## Targeted nucleosides, nucleobases and osmolytes in dawn surface plankton of the North Pacific Subtropical Gyre

The particulate microbial community from 15 m depth in the North Pacific Subtropical Gyre was collected on 0.2 µm filters at 06:00, around dawn. Polar metabolites were extracted and measured by targeted HILIC mass spectrometry in positive mode. The panel covers nucleobases, nucleosides and several small organic osmolytes.

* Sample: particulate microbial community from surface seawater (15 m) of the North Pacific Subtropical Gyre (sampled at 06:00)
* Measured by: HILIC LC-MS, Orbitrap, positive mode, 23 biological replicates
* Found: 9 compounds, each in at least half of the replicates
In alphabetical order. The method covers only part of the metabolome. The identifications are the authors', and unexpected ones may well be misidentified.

Adenine; Adenosine; Betaine; Cytidine; Cytosine; Dimethylsulfoniopropionate; Guanine; Guanosine; Homarine.

Dimethylsulfoniopropionate (DMSP), glycine betaine and homarine are compatible solutes that marine algae accumulate to balance the salinity of seawater; glycine betaine is also common in cyanobacteria. DMSP is also a major source of reduced sulfur for marine bacteria.